# LOC_Os11g42500, Dirigent protein in Oryza sativa [Q2R0I1]

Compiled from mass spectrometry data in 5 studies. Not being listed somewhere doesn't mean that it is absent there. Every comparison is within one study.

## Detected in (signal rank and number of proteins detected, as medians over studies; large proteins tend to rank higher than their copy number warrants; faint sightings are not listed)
shoot (Oryza sativa with Rhizoctonia solani)  rank 220 of 4300 (1 study)
shoot  rank 220 of 4300 (1 study)
leaf  rank 240 of 2100 (4 studies, 18 to 370)
leaf (Oryza sativa with Schizotetranychus oryzae)  rank 180 of 510 (1 study)
leaf (Oryza sativa with Magnaporthe oryzae)  rank 550 of 2300 (1 study)

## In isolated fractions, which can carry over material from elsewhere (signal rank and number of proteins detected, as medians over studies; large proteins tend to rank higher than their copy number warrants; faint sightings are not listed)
shoot, extracellular vesicles  rank 280 of 3900 (1 study)
shoot, extracellular vesicles (Oryza sativa with Rhizoctonia solani)  rank 460 of 3300 (1 study)